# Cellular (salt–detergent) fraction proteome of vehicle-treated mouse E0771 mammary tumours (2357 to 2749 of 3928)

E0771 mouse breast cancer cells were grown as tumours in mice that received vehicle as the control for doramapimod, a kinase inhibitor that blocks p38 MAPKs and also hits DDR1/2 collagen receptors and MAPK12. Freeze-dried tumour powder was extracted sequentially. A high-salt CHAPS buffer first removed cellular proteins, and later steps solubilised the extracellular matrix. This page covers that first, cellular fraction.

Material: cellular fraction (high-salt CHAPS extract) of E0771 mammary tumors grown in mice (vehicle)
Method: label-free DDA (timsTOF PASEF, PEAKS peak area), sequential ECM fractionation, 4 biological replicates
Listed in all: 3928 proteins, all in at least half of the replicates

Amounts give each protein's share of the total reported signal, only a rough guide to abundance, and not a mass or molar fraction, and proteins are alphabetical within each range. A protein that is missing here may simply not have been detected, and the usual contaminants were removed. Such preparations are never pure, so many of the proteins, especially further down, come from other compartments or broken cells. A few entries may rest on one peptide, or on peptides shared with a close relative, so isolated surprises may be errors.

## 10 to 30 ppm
Aladin (Aaas) [P58742]; Alpha- and gamma-adaptin-binding protein p34 (Aagab) [Q8R2R3]; Multidrug resistance-associated protein 1 (Abcc1) [O35379]; BRISC complex subunit Abraxas 2 (Abraxas2) [Q3TCJ1]; Acyl-coenzyme A thioesterase 13 (Acot13) [Q9CQR4]; Lysosomal acid phosphatase (Acp2) [P24638]; Medium-chain acyl-CoA ligase ACSF2, mitochondrial (Acsf2) [Q8VCW8]; Disintegrin and metalloproteinase domain-containing protein 9 (Adam9) [Q61072]; Axin interactor, dorsalization-associated protein (Aida) [Q8C4Q6]; AH receptor-interacting protein (Aip) [O08915]; 1,5-anhydro-D-fructose reductase (Akr1e2) [Q9DCT1]; Aflatoxin B1 aldehyde reductase member 2 (Akr7a2) [Q8CG76]; Methylmalonate-semialdehyde/malonate-semialdehyde dehydrogenase [acylating], mitochondrial (Aldh6a1) [Q9EQ20].
Anaphase-promoting complex subunit 2 (Anapc2) [Q8BZQ7]; Angiopoietin-related protein 2 (Angptl2) [Q9R045]; Ankyrin-1 (Ank1) [Q02357]; Mineralization regulator ANKH (Ankh) [Q9JHZ2]; Ankyrin repeat and LEM domain-containing protein 2 (Ankle2) [Q6P1H6]; Anoctamin-10 (Ano10) [Q8BH79]; Anoctamin-6 (Ano6) [Q6P9J9]; DCC-interacting protein 13-alpha (Appl1) [Q8K3H0]; ADP-ribosylation factor GTPase-activating protein 3 (Arfgap3) [Q9D8S3]; Brefeldin A-inhibited guanine nucleotide-exchange protein 2 (Arfgef2) [A2A5R2]; Rho GTPase-activating protein 18 (Arhgap18) [Q8K0Q5]; Rho GTPase-activating protein 30 (Arhgap30) [Q640N3]; Arginyl-tRNA--protein transferase 1 (Ate1) [Q9Z2A5].
Atlastin-2 (Atl2) [Q6PA06]; Sodium/potassium-transporting ATPase subunit alpha-3 (Atp1a3) [Q6PIC6]; ATP synthase F(1) complex subunit epsilon, mitochondrial (Atp5f1e) [P56382]; V-type proton ATPase 116 kDa subunit a 1 (Atp6v0a1) [Q9Z1G4]; BAG family molecular chaperone regulator 2 (Bag2) [Q91YN9]; 2-oxoisovalerate dehydrogenase subunit beta, mitochondrial (Bckdhb) [Q6P3A8]; Bone morphogenetic protein 1 (Bmp1) [P98063]; Serine hydrolase BPHL (Bphl) [Q8R164]; Protein BUD31 homolog (Bud31) [Q6PGH1]; Complement C1q subcomponent subunit B (C1qb) [P14106]; Calcium/calmodulin-dependent protein kinase type 1 (Camk1) [Q91YS8]; Cullin-associated NEDD8-dissociated protein 2 (Cand2) [Q6ZQ73]; Calpain-5 (Capn5) [O08688].
Caspase-6 (Casp6) [O08738]; Carbonyl reductase [NADPH] 2 (Cbr2) [P08074]; 3-oxoacyl-[acyl-carrier-protein] reductase (Cbr4) [Q91VT4]; Coiled-coil domain-containing protein 93 (Ccdc93) [Q7TQK5]; CD2-associated protein (Cd2ap) [Q9JLQ0]; Pre-mRNA-processing factor 17 (Cdc40) [Q9DC48]; Cyclin-dependent kinase inhibitor 1B (Cdkn1b) [P46414]; Ceramide transfer protein (Cert1) [Q9EQG9]; Probable cytosolic iron-sulfur protein assembly protein CIAO1 (Ciao1) [Q99KN2]; CLIP-associating protein 2 (Clasp2) [Q8BRT1]; Chloride channel CLIC-like protein 1 (Clcc1) [Q99LI2]; Protein CMSS1 (Cmss1) [Q9CZT6]; Protein canopy homolog 4 (Cnpy4) [Q8BQ47].
Conserved oligomeric Golgi complex subunit 5 (Cog5) [Q8C0L8]; Conserved oligomeric Golgi complex subunit 7 (Cog7) [Q3UM29]; Collagen alpha-1(XVI) chain (Col16a1) [Q8BLX7]; COMM domain-containing protein 5 (Commd5) [Q8R395]; Catechol O-methyltransferase domain-containing protein 1 (Comtd1) [Q8BIG7]; Ubiquinone biosynthesis protein COQ9, mitochondrial (Coq9) [Q8K1Z0]; Cleavage and polyadenylation specificity factor subunit 7 (Cpsf7) [Q8BTV2]; Crooked neck-like protein 1 (Crnkl1) [P63154]; Peroxisomal carnitine O-octanoyltransferase (Crot) [Q9DC50]; Casein kinase I isoform delta (Csnk1d) [Q9DC28]; Cleavage stimulation factor subunit 2 (Cstf2) [Q8BIQ5]; Transcriptional repressor CTCF (Ctcf) [Q61164]; RNA polymerase II subunit A C-terminal domain phosphatase (Ctdp1) [Q7TSG2].
Beta-catenin-like protein 1 (Ctnnbl1) [Q9CWL8]; NADH-cytochrome b5 reductase 1 (Cyb5r1) [Q9DB73]; DDB1- and CUL4-associated factor 13 (Dcaf13) [Q6PAC3]; DDB1- and CUL4-associated factor 7 (Dcaf7) [P61963]; Deoxycytidine kinase (Dck) [P43346]; N(G),N(G)-dimethylarginine dimethylaminohydrolase 1 (Ddah1) [Q9CWS0]; ATP-dependent RNA helicase DDX24 (Ddx24) [Q9ESV0]; Probable ATP-dependent RNA helicase DDX52 (Ddx52) [Q8K301]; ATP-dependent DNA/RNA helicase DHX36 (Dhx36) [Q8VHK9]; Diablo IAP-binding mitochondrial protein (Diablo) [Q9JIQ3]; Protein diaphanous homolog 2 (Diaph2) [O70566]; Dimethyladenosine transferase (Dimt1) [Q9D0D4]; DnaJ homolog subfamily C member 11 (Dnajc11) [Q5U458].
Dynamin-3 (Dnm3) [Q8BZ98]; tRNA-dihydrouridine(47) synthase [NAD(P)(+)]-like (Dus3l) [Q91XI1]; Polycomb protein EED (Eed) [Q921E6]; Selenocysteine-specific elongation factor (Eefsec) [Q9JHW4]; Epidermal growth factor receptor (Egfr) [Q01279]; Translation initiation factor eIF2B subunit epsilon (Eif2b5) [Q8CHW4]; Eukaryotic translation initiation factor 4E type 2 (Eif4e2) [Q8BMB3]; Neutrophil elastase (Elane) [Q3UP87]; Engulfment and cell motility protein 2 (Elmo2) [Q8BHL5]; Elongator complex protein 4 (Elp4) [Q9ER73]; ER membrane protein complex subunit 10 (Emc10) [Q3TAS6]; Enolase-phosphatase E1 (Enoph1) [Q8BGB7]; Ectonucleotide pyrophosphatase/phosphodiesterase family member 3 (Enpp3) [Q6DYE8].
Endoplasmic reticulum-Golgi intermediate compartment protein 3 (Ergic3) [Q9CQE7]; Exosome complex component CSL4 (Exosc1) [Q9DAA6]; Prothrombin (F2) [P19221]; FAS-associated factor 1 (Faf1) [P54731]; Protein FAM3C (Fam3c) [Q91VU0]; Protein FAM98A (Fam98a) [Q3TJZ6]; Pre-mRNA 3'-end-processing factor FIP1 (Fip1l1) [Q9D824]; Retrovirus-related Env polyprotein from Fv-4 locus (Fv4) [P11370]; RNA-binding protein FXR2 (Fxr2) [Q9WVR4]; UDP-glucose 4-epimerase (Gale) [Q8R059]; N-acetylgalactosamine kinase (Galk2) [Q68FH4]; Transcriptional repressor p66-beta (Gatad2b) [Q8VHR5]; Glutamine amidotransferase-like class 1 domain-containing protein 3, mitochondrial (Gatd3) [Q9D172].
1,4-alpha-glucan-branching enzyme (Gbe1) [Q9D6Y9]; ARF GTPase-activating protein GIT1 (Git1) [Q68FF6]; ARF GTPase-activating protein GIT2 (Git2) [Q9JLQ2]; Beta-galactosidase (Glb1) [P23780]; Glomulin (Glmn) [Q8BZM1]; Lactoylglutathione lyase (Glo1) [Q9CPU0]; Glutamine synthetase (Glul) [P15105]; GMP reductase 2 (Gmpr2) [Q99L27]; Golgin subfamily A member 3 (Golga3) [P55937]; Glutathione peroxidase 3 (Gpx3) [P46412]; Gasdermin-D (Gsdmd) [Q9D8T2]; Glycogen synthase kinase-3 alpha (Gsk3a) [Q2NL51]; Glycogen [starch] synthase, muscle (Gys1) [Q9Z1E4].
Histone H2AX (H2ax) [P27661]; Hemoglobin subunit beta-2 (Hbb-b2) [P02089]; Hepatoma-derived growth factor-related protein 2 (Hdgfl2) [Q3UMU9]; Beta-hexosaminidase subunit alpha (Hexa) [P29416]; Porphobilinogen deaminase (Hmbs) [P22907]; Protein Hook homolog 3 (Hook3) [Q8BUK6]; Inactive hydroxysteroid dehydrogenase-like protein 1 (Hsdl1) [Q8BTX9]; HSPB1-associated protein 1 (Hspbap1) [Q8BK58]; Serine protease HTRA2, mitochondrial (Htra2) [Q9JIY5]; Huntingtin (Htt) [P42859]; Interferon-activable protein 211 (Ifi211) [P0DOV1]; Interferon-induced helicase C domain-containing protein 1 (Ifih1) [Q8R5F7]; Insulin-like growth factor-binding protein 4 (Igfbp4) [P47879].
U3 small nucleolar ribonucleoprotein protein IMP3 (Imp3) [Q921Y2]; Integrator complex subunit 13 (IntS13) [Q8QZV7]; Integrator complex subunit 14 (Ints14) [Q8R3P6]; Importin-11 (Ipo11) [Q8K2V6]; Interferon-stimulated gene 20 kDa protein (Isg20) [Q9JL16]; Isochorismatase domain-containing protein 2A (Isoc2a) [P85094]; Integrin alpha-V (Itgav) [P43406]; Integrin beta-3 (Itgb3) [O54890]; BTB/POZ domain-containing protein KCTD5 (Kctd5) [Q8VC57]; Kinesin-like protein KIF3B (Kif3b) [Q61771]; Chromosome-associated kinesin KIF4 (Kif4) [P33174]; Endoribonuclease LACTB2 (Lactb2) [Q99KR3]; Glutathione S-transferase LANCL1 (Lancl1) [O89112].
Lipid droplet-associated hydrolase (Ldah) [Q8BVA5]; LIM domain-containing protein 2 (Limd2) [Q8BGB5]; Endoplasmic reticulum junction formation protein lunapark (Lnpk) [Q7TQ95]; Acyl-CoA:lysophosphatidylglycerol acyltransferase 1 (Lpgat1) [Q91YX5]; DISP complex protein LRCH3 (Lrch3) [Q8BVU0]; Leucine-rich repeat-containing protein 40 (Lrrc40) [Q9CRC8]; U6 snRNA-associated Sm-like protein LSm1 (Lsm1) [Q8VC85]; Cell growth-regulating nucleolar protein (Lyar) [Q08288]; Tyrosine-protein kinase Lyn (Lyn) [P25911]; Leucine zipper transcription factor-like protein 1 (Lztfl1) [Q9JHQ5]; Mitotic spindle assembly checkpoint protein MAD1 (Mad1l1) [Q9WTX8]; Mannosyl-oligosaccharide 1,2-alpha-mannosidase IA (Man1a1) [P45700]; Mitogen-activated protein kinase 9 (Mapk9) [Q9WTU6].
Muscleblind-like protein 1 (Mbnl1) [Q9JKP5]; Malonyl-CoA-acyl carrier protein transacylase, mitochondrial (Mcat) [Q8R3F5]; NADP-dependent malic enzyme (Me1) [P06801]; tRNA (guanine-N(7)-)-methyltransferase (Mettl1) [Q9Z120]; Alpha-1,6-mannosyl-glycoprotein 2-beta-N-acetylglucosaminyltransferase (Mgat2) [Q921V5]; Glutathione S-transferase 3, mitochondrial (Mgst3) [Q9CPU4]; Transport and Golgi organization protein 1 homolog (Mia3) [Q8BI84]; MICOS complex subunit MIC13 (Micos13) [Q8R404]; Calcium uptake protein 2, mitochondrial (Micu2) [Q8CD10]; Multiple inositol polyphosphate phosphatase 1 (Minpp1) [Q9Z2L6]; ER membrane protein complex subunit 5 (Mmgt1) [Q8K273]; Matrix metalloproteinase-14 (Mmp14) [P53690]; MOB kinase activator 1A (Mob1a) [Q921Y0].
Protein MON2 homolog (Mon2) [Q80TL7]; Large ribosomal subunit protein uL1m (Mrpl1) [Q99N96]; Large ribosomal subunit protein uL10m (Mrpl10) [Q3TBW2]; Large ribosomal subunit protein bL21m (Mrpl21) [Q9D1N9]; Small ribosomal subunit protein uS14m (Mrps14) [Q9CR88]; Small ribosomal subunit protein bS16m (Mrps16) [Q9CPX7]; Small ribosomal subunit protein uS17m (Mrps17) [Q9CQE3]; Small ribosomal subunit protein bS21m (Mrps21) [P58059]; Large ribosomal subunit protein mL65 (Mrps30) [Q9D0G0]; Ribosome-recycling factor, mitochondrial (Mrrf) [Q9D6S7]; ATP synthase F(0) complex subunit 8 (Mtatp8) [P03930]; Serine/threonine-protein kinase mTOR (Mtor) [Q9JLN9]; Methionine synthase (Mtr) [A6H5Y3].
Multivesicular body subunit 12A (Mvb12a) [Q78HU3]; Mevalonate kinase (Mvk) [Q9R008]; Nucleoporin NDC1 (Ndc1) [Q8VCB1]; NADH dehydrogenase [ubiquinone] 1 alpha subcomplex subunit 11 (Ndufa11) [Q9D8B4]; NADH dehydrogenase [ubiquinone] 1 alpha subcomplex subunit 2 (Ndufa2) [Q9CQ75]; NADH dehydrogenase [ubiquinone] 1 beta subcomplex subunit 10 (Ndufb10) [Q9DCS9]; NADH dehydrogenase [ubiquinone] 1 beta subcomplex subunit 11, mitochondrial (Ndufb11) [O09111]; NADH dehydrogenase [ubiquinone] 1 beta subcomplex subunit 5, mitochondrial (Ndufb5) [Q9CQH3]; NADH dehydrogenase [ubiquinone] 1 beta subcomplex subunit 9 (Ndufb9) [Q9CQJ8]; Serine/threonine-protein kinase Nek7 (Nek7) [Q9ES74]; Nuclear factor 1 C-type (Nfic) [P70255]; Protein NipSnap homolog 1 (Nipsnap1) [O55125]; Nucleolar protein 11 (Nol11) [Q8BJW5].
Nucleolar protein 16 (Nop16) [Q9CPT5]; Nitric oxide synthase-interacting protein (Nosip) [Q9D6T0]; Ribosome biogenesis protein NSA2 homolog (Nsa2) [Q9CR47]; 5'-nucleotidase domain-containing protein 1 (Nt5dc1) [Q8C5P5]; 5'-nucleotidase (Nt5e) [Q61503]; Protein N-terminal asparagine amidohydrolase (Ntan1) [Q64311]; NudC domain-containing protein 3 (Nudcd3) [Q8R1N4]; Nuclear pore complex protein Nup107 (Nup107) [Q8BH74]; Nucleoporin NUP188 (Nup188) [Q6ZQH8]; Nuclear pore complex protein Nup85 (Nup85) [Q8R480]; Nuclear pore complex protein Nup88 (Nup88) [Q8CEC0]; 2'-5'-oligoadenylate synthase-like protein 1 (Oasl1) [Q8VI94]; OCIA domain-containing protein 2 (Ociad2) [Q9D8W7].
Oxysterol-binding protein-related protein 3 (Osbpl3) [Q9DBS9]; tRNA N6-adenosine threonylcarbamoyltransferase (Osgep) [Q8BWU5]; 3-oxoacyl-[acyl-carrier-protein] synthase, mitochondrial (Oxsm) [Q9D404]; Protein-arginine deiminase type-2 (Padi2) [Q08642]; Poly(A) polymerase alpha (Papola) [Q61183]; Protein mono-ADP-ribosyltransferase PARP12 (Parp12) [Q8BZ20]; PCI domain-containing protein 2 (Pcid2) [Q8BFV2]; Pyruvate dehydrogenase phosphatase regulatory subunit, mitochondrial (Pdpr) [Q7TSQ8]; Peroxisomal membrane protein 11B (Pex11b) [Q9Z210]; Peroxisomal biogenesis factor 3 (Pex3) [Q9QXY9]; Serine/threonine-protein phosphatase PGAM5, mitochondrial (Pgam5) [Q8BX10]; Membrane-associated progesterone receptor component 1 (Pgrmc1) [O55022]; Phosphatidylinositol 4-kinase type 2-beta (Pi4k2b) [Q8CBQ5].
Serine/threonine-protein kinase N2 (Pkn2) [Q8BWW9]; 5'-3' exonuclease PLD4 (Pld4) [Q8BG07]; Pleckstrin (Plek) [Q9JHK5]; Pleckstrin homology domain-containing family O member 2 (Plekho2) [Q8K124]; Perilipin-2 (Plin2) [P43883]; Pleiotropic regulator 1 (Plrg1) [Q922V4]; Plexin-B2 (Plxnb2) [B2RXS4]; GDP-fucose protein O-fucosyltransferase 2 (Pofut2) [Q8VHI3]; Polymerase delta-interacting protein 2 (Poldip2) [Q91VA6]; DNA-directed RNA polymerase II subunit RPB7 (Polr2g) [P62488]; Serine/threonine-protein phosphatase 4 regulatory subunit 2 (Ppp4r2) [Q0VGB7]; Prolargin (Prelp) [Q9JK53]; cAMP-dependent protein kinase catalytic subunit alpha (Prkaca) [P05132].
Protein kinase C delta type (Prkcd) [P28867]; Interferon-inducible double-stranded RNA-dependent protein kinase activator A (Prkra) [Q9WTX2]; Major prion protein (Prnp) [P04925]; Proline dehydrogenase 1, mitochondrial (Prodh) [Q9WU79]; Serine/threonine-protein kinase PRP4 homolog (Prp4k) [Q61136]; Exopolyphosphatase PRUNE1 (Prune1) [Q8BIW1]; Presenilin-1 (Psen1) [P49769]; Proteasome subunit beta type-5 (Psmb5) [O55234]; Proteasome assembly chaperone 4 (Psmg4) [P0C7N9]; Prostaglandin reductase 2 (Ptgr2) [Q8VDQ1]; Tyrosine-protein phosphatase non-receptor type 11 (Ptpn11) [P35235]; Pumilio homolog 2 (Pum2) [Q80U58]; Queuine tRNA-ribosyltransferase accessory subunit 2 (Qtrt2) [B8ZXI1].
Rab11 family-interacting protein 5 (Rab11fip5) [Q8R361]; Ras-related protein Rab-22A (Rab22a) [P35285]; Ras-related protein Rap-2b (Rap2b) [P61226]; Probable arginine--tRNA ligase, mitochondrial (Rars2) [Q3U186]; Serine hydrolase RBBP9 (Rbbp9) [O88851]; RNA binding protein fox-1 homolog 2 (Rbfox2) [Q8BP71]; RNA-binding protein 15 (Rbm15) [Q0VBL3]; Pre-mRNA-splicing factor RBM22 (Rbm22) [Q8BHS3]; E3 ubiquitin-protein ligase RBX1 (Rbx1) [P62878]; Reticulocalbin-1 (Rcn1) [Q05186]; REST corepressor 1 (Rcor1) [Q8CFE3]; Serine/threonine-protein kinase RIO2 (Riok2) [Q9CQS5]; Reactive oxygen species modulator 1 (Romo1) [P60603].
RNA polymerase II-associated protein 3 (Rpap3) [Q9D706]; Ribosome production factor 1 (Rpf1) [Q7TND5]; Ribonuclease P protein subunit p40 (Rpp40) [Q8R1F9]; Ribosomal protein S6 kinase alpha-4 (Rps6ka4) [Q9Z2B9]; Ras-related GTP-binding protein A (Rraga) [Q80X95]; Ribosome biogenesis regulatory protein homolog (Rrs1) [Q9CYH6]; Runt-related transcription factor 2 (Runx2) [Q08775]; SAP30-binding protein (Sap30bp) [Q02614]; Secretory carrier-associated membrane protein 2 (Scamp2) [Q9ERN0]; Selenoprotein H (Selenoh) [Q3UQA7]; Ethanolaminephosphotransferase 1 (Selenoi) [Q80TA1]; Sentrin-specific protease 3 (Senp3) [Q9EP97]; Septin-10 (Septin10) [Q8C650].
Serine protease inhibitor A3N (Serpina3n) [Q91WP6]; Splicing factor 3B subunit 4 (Sf3b4) [Q8QZY9]; Paired amphipathic helix protein Sin3a (Sin3a) [Q60520]; Tricarboxylate transport protein, mitochondrial (Slc25a1) [Q8JZU2]; Long-chain fatty acid transport protein 4 (Slc27a4) [Q91VE0]; Y+L amino acid transporter 2 (Slc7a6) [Q8BGK6]; Schlafen family member 5 (Slfn5) [Q8CBA2]; Schlafen family member 9 (Slfn9) [B1ARD6]; Sarcolemmal membrane-associated protein (Slmap) [Q3URD3]; SAFB-like transcription modulator (Sltm) [Q8CH25]; Small acidic protein (Smap) [Q9R0P4]; Stromal membrane-associated protein 1 (Smap1) [Q91VZ6]; SWI/SNF-related matrix-associated actin-dependent regulator of chromatin subfamily B member 1 (Smarcb1) [Q9Z0H3].
Acid sphingomyelinase-like phosphodiesterase 3b (Smpdl3b) [P58242]; Vacuolar-sorting protein SNF8 (Snf8) [Q9CZ28]; Sorting nexin-17 (Snx17) [Q8BVL3]; Protein SON (Son) [Q9QX47]; Nuclear autoantigen Sp-100 (Sp100) [O35892]; Spartin (Spart) [Q8R1X6]; Signal recognition particle 14 kDa protein (Srp14) [P16254]; Signal transducer and activator of transcription 2 (Stat2) [Q9WVL2]; Serine/threonine-protein kinase 24 (Stk24) [Q99KH8]; Syntaxin-5 (Stx5) [Q8K1E0]; Syntaxin-binding protein 3 (Stxbp3) [Q60770]; SUN domain-containing protein 2 (Sun2) [Q8BJS4]; Transcription elongation factor SPT4-B (Supt4h1b) [Q9Z199].
Threonine--tRNA ligase, mitochondrial (Tars2) [Q3UQ84]; Tubulin-specific chaperone E (Tbce) [Q8CIV8]; T-cell-specific guanine nucleotide triphosphate-binding protein 1 (Tgtp1) [Q62293]; THO complex subunit 3 (Thoc3) [Q8VE80]; THO complex subunit 5 homolog (Thoc5) [Q8BKT7]; Mitochondrial import inner membrane translocase subunit Tim17-B (Timm17b) [Q9Z0V7]; Mitochondrial import inner membrane translocase subunit Tim8 A (Timm8a1) [Q9WVA2]; Triokinase/FMN cyclase (Tkfc) [Q8VC30]; Cell cycle control protein 50A (Tmem30a) [Q8VEK0]; Transmembrane protein 33 (Tmem33) [Q9CR67]; 182 kDa tankyrase-1-binding protein (Tnks1bp1) [P58871]; Cellular tumor antigen p53 (Tp53) [P02340]; EKC/KEOPS complex subunit Tp53rkb (Tp53rkb) [Q99PW4].
EKC/KEOPS complex subunit Tprkb (Tprkb) [Q8QZZ7]; TNF receptor-associated factor 2 (Traf2) [P39429]; E3 ubiquitin-protein ligase TRIM32 (Trim32) [Q8CH72]; E3 ubiquitin-protein ligase TRIM33 (Trim33) [Q99PP7]; Triple functional domain protein (Trio) [Q0KL02]; Cdc42-interacting protein 4 (Trip10) [Q8CJ53]; Tetraspanin-9 (Tspan9) [Q8BJU2]; Translocator protein (Tspo) [P50637]; Thiosulfate sulfurtransferase (Tst) [P52196]; Thioredoxin, mitochondrial (Txn2) [P97493]; Thymidylate synthase (Tyms) [P07607]; E3 ubiquitin-protein ligase UBR5 (Ubr5) [Q80TP3]; Regulator of nonsense transcripts 2 (Upf2) [A2AT37].
Ubiquitin carboxyl-terminal hydrolase 19 (Usp19) [Q3UJD6]; Ubiquitin carboxyl-terminal hydrolase 24 (Usp24) [B1AY13]; Ubiquitin carboxyl-terminal hydrolase 47 (Usp47) [Q8BY87]; U3 small nucleolar RNA-associated protein 25 homolog (Utp25) [Q8BTT6]; Vesicle-associated membrane protein 7 (Vamp7) [P70280]; Vacuolar ATPase assembly integral membrane protein Vma21 (Vma21) [Q78T54]; Vacuolar protein sorting-associated protein 16 homolog (Vps16) [Q920Q4]; Vacuolar protein-sorting-associated protein 36 (Vps36) [Q91XD6]; Vacuolar protein sorting-associated protein VTA1 homolog (Vta1) [Q9CR26]; WASH complex subunit 1 (Washc1) [Q8VDD8]; WD repeat-containing protein 37 (Wdr37) [Q8CBE3]; WD repeat-containing protein 89 (Wdr89) [Q9D0R9]; Protein wntless homolog (Wls) [Q6DID7].
Xaa-Pro aminopeptidase 3 (Xpnpep3) [B7ZMP1]; 5'-3' exoribonuclease 1 (Xrn1) [P97789]; Threonylcarbamoyl-AMP synthase (Yrdc) [Q3U5F4]; YTH domain-containing family protein 1 (Ythdf1) [P59326]; Protein archease (Zbtb8os) [Q505B7]; Zinc finger CCCH domain-containing protein 15 (Zc3h15) [Q3TIV5]; Zinc finger protein 512 (Znf512) [Q69Z99]; Cytoplasmic 60S subunit biogenesis factor ZNF622 (Znf622) [Q91VY9].

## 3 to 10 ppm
Iron-sulfur clusters transporter ABCB7, mitochondrial (Abcb7) [Q61102]; Beta-actin-like protein 2 (Actbl2) [Q8BFZ3]; Actin filament-associated protein 1 (Afap1) [Q80YS6]; Methylthioribulose-1-phosphate dehydratase (Apip) [Q9WVQ5]; Amyloid beta precursor like protein 2 (Aplp2) [Q06335]; Armadillo repeat-containing protein 8 (Armc8) [Q9DBR3]; Outer mitochondrial transmembrane helix translocase (Atad1) [Q9D5T0]; Transcriptional regulator ATRX (Atrx) [Q61687]; Pre-mRNA-splicing factor SPF27 (Bcas2) [Q9D287]; Carbonic anhydrase 1 (Ca1) [P13634]; Chromatin target of PRMT1 protein (Chtop) [Q9CY57]; Protein disulfide isomerase Creld2 (Creld2) [Q9CYA0]; Death domain-associated protein 6 (Daxx) [O35613]; Dephospho-CoA kinase domain-containing protein (Dcakd) [Q8BHC4]; Deoxyribonuclease-2-alpha (Dnase2) [P56542]; Dynein light chain 2, cytoplasmic (Dynll2) [Q9D0M5]; Protein EFR3 homolog A (Efr3a) [Q8BG67]; Ribosomal RNA small subunit methyltransferase NEP1 (Emg1) [O35130]; Beta-enolase (Eno3) [P21550]; Interleukin-1 receptor accessory protein (Il1rap) [Q61730]; Integrator complex subunit 4 (Ints4) [Q8CIM8]; Protein jagunal homolog 1 (Jagn1) [Q5XKN4].
Kinesin-like protein KIFC1 (Kifc1) [Q9QWT9]; Kelch-like protein 42 (Klhl42) [Q8BFQ9]; Large ribosomal subunit protein uL24m (Mrpl24) [Q9CQ06]; Macrophage scavenger receptor types I and II (Msr1) [P30204]; Cytochrome c oxidase subunit 3 (mt-Co3) [P00416]; Translation initiation factor IF-2, mitochondrial (Mtif2) [Q91YJ5]; Protein MTSS 1 (Mtss1) [Q8R1S4]; Peptidyl-prolyl cis-trans isomerase NIMA-interacting 1 (Pin1) [Q9QUR7]; Phosphatidylinositol 5-phosphate 4-kinase type-2 gamma (Pip4k2c) [Q91XU3]; Phosphomevalonate kinase (Pmvk) [Q9D1G2]; Serine/threonine-protein phosphatase 6 regulatory subunit 1 (Ppp6r1) [Q7TSI3]; Protein kinase C alpha type (Prkca) [P20444]; Prostaglandin E synthase (Ptges) [Q9JM51]; Transcriptional regulator QRICH1 (Qrich1) [Q3UA37]; Ribosomal RNA-processing protein 8 (Rrp8) [Q9DB85]; Selenocysteine lyase (Scly) [Q9JLI6]; Semaphorin-4B (Sema4b) [Q62179]; SRA stem-loop-interacting RNA-binding protein, mitochondrial (Slirp) [Q9D8T7]; Surfeit locus protein 6 (Surf6) [P70279]; FAST kinase domain-containing protein 4 (Tbrg4) [Q91YM4]; Prosalusin (Tor2a) [P0C7W3]; Thiamine pyrophosphokinase 1 (Tpk1) [Q9R0M5].
tRNA (guanine(26)-N(2))-dimethyltransferase (Trmt1) [Q3TX08]; Ubiquitin carboxyl-terminal hydrolase 48 (Usp48) [Q3V0C5]; WD repeat-containing protein 74 (Wdr74) [Q8VCG3].